Title: Nit1 (Deaminated glutathione amidase) in Rattus norvegicus

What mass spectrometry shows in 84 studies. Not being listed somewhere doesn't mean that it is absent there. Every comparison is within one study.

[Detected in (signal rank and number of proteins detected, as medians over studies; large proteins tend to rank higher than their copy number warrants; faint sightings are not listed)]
kidney [no. 320 of 4000 (6 studies, 250 to 420)]
liver [no. 560 of 3000 (14 studies, middle half 510 to 760)]
submandibular gland [no. 700 of 4700 (1 study)]
kidney tubules [no. 860 of 5900 (1 study)]
lung [no. 850 of 5100 (3 studies, 820 to 1000)]
primary hepatocytes [no. 600 of 2200 (1 study)]
ovary [no. 690 of 2400 (1 study)]
testis [no. 850 of 3000 (4 studies, 730 to 980)]
spermatids [no. 1000 of 4200 (1 study)]
urine [no. 690 of 1900 (1 study)]
thymus [no. 990 of 3800 (1 study)]
glomerulus [no. 1400 of 6200 (1 study)]
prostate [no. 1200 of 3900 (1 study)]
visual cortex [no. 840 of 1900 (1 study)]
hippocampus [no. 1300 of 4600 (8 studies, middle half 1100 to 1600)]
heart [no. 1300 of 4400 (7 studies, 1100 to 2800)]
liver microtissues [no. 590 of 880 (1 study)]
spleen [no. 1000 of 2600 (1 study)]
NR8383 macrophages [no. 740 of 1300 (1 study)]
cochlea [no. 930 of 2000 (1 study)]
plantaris muscle [no. 700 of 1100 (1 study)]
lateral septum [no. 1300 of 3800 (1 study)]
NR8383 cells [no. 1300 of 3700 (2 studies, 790 to 1900)]
muscle [no. 850 of 1400 (1 study)]
spermatocytes [no. 1500 of 4300 (1 study)]
PC12 cells [no. 1400 of 3600 (3 studies, 1000 to 2100)]
brain [no. 1300 of 3200 (7 studies, 1000 to 1700)]
cerebral cortex [no. 1500 of 3900 (1 study)]
colon [no. 990 of 1800 (1 study)]
medial prefrontal cortex [no. 1600 of 4500 (1 study)]
nucleus accumbens [no. 1900 of 5900 (2 studies, 1300 to 2400)]
Sertoli cells [no. 1600 of 4400 (1 study)]
cardiac fibroblasts [no. 1300 of 2800 (1 study)]
skeletal muscle [no. 1300 of 2600 (2 studies, 1000 to 1500)]
left atrium [no. 1900 of 5600 (1 study)]
C6 cells [no. 920 of 1300 (1 study)]
right ventricle [no. 1900 of 5300 (1 study)]
RCS cells [no. 1500 of 3400 (1 study)]
bone marrow mesenchymal stromal cells [no. 2200 of 7300 (1 study)]
left ventricle [no. 1900 of 5400 (1 study)]
right atrium [no. 2200 of 5700 (1 study)]
spinal cord [no. 2200 of 5500 (4 studies, 1100 to 4200)]
cardiomyocyte-neuron co-culture [no. 1500 of 2500 (1 study)]
trigeminal ganglion [no. 2100 of 4800 (1 study)]
neurointermediate lobe of pituitary [no. 2700 of 7400 (2 studies, 2100 to 3300)]
INS-1 cells [no. 2300 of 5000 (1 study)]
neocortex [no. 1900 of 3300 (1 study)]
frontal cortex [no. 2500 of 5800 (2 studies, 2000 to 3000)]
cardiomyocytes [no. 2000 of 3500 (4 studies, 850 to 2300)]
medial amygdala [no. 2200 of 4500 (1 study)]
cultured neuronal cells [no. 2600 of 6300 (1 study)]
INS-1 832/13 cells [no. 2000 of 3200 (1 study)]
heart left ventricle [no. 2000 of 3300 (3 studies, 1900 to 2300)]
atrial cardiomyocytes [no. 2400 of 4400 (1 study)]
cerebellum molecular layer [no. 3000 of 5100 (1 study)]
cerebellar white matter [no. 3200 of 4900 (1 study)]
cortical neurons [no. 3200 of 4700 (1 study)]
heart primordium [no. 4700 of 7200 (1 study)]
primitive heart tube [no. 4900 of 7100 (1 study)]

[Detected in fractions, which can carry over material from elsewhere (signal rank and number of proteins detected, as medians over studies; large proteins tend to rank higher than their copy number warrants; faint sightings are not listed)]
juxtamedullary renal cortex, depleted of abundant proteins [no. 81 of 1500 (1 study)]
outer renal cortex, depleted of abundant proteins [no. 97 of 1500 (1 study)]
liver, microsomes [no. 1200 of 5400 (1 study)]

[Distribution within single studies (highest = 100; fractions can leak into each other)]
kidney 100, liver 47, testis 22, lung 15, down to heart 6
kidney 100, testis 20, lung 15, skeletal muscle 8
kidney 100, liver 67, testis 39, brain 27

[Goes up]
spontaneously hypertensive vs normotensive Wistar Kyoto rats at 30 weeks [cerebral arteries of spontaneously hypertensive rats vs cerebral arteries of Wistar Kyoto rats]: 1.7× (n=4)
3 days of differentiation vs undifferentiated myoblasts [membrane-enriched fraction of rat L6 myoblast cell line differentiated into myotubes]: 1.4× (n=3)
7-day myotubes vs undifferentiated myoblasts [membrane-enriched fraction of rat L6 myoblast cell line differentiated into myotubes]: 1.9× (n=3)
ATG5 knockout vs wild type [rat PC12 cells (total cell lysate)]: 1.8× (n=3)

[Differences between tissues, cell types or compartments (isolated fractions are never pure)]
brain vs liver [Rattus norvegicus]: 2.5× lower (n=3)
cardiac fibroblasts vs cardiomyocytes [Rattus norvegicus]: 1.5× higher (n=3)
kidney vs lung [Rattus norvegicus]: 7.2× higher (n=8, technical repeats)
tubules vs glomeruli, after ex vivo perifusion [Rattus norvegicus]: 2.8× higher (n=3)
liver vs brain [Rattus norvegicus]: 2.9× higher (n=8, technical repeats)
lung vs kidney [Rattus norvegicus]: 7× lower (n=4)
skeletal muscle vs liver, both fresh frozen [Rattus norvegicus]: 3.2× lower (n=4)
leg muscle vs kidney [Rattus norvegicus]: 11× lower (n=4)
testis vs liver, both fresh frozen [Rattus norvegicus]: 2.3× lower (n=4)
testis vs kidney [Rattus norvegicus]: 4.7× lower (n=4)
testis vs liver [Rattus norvegicus]: 1.6× lower (n=3)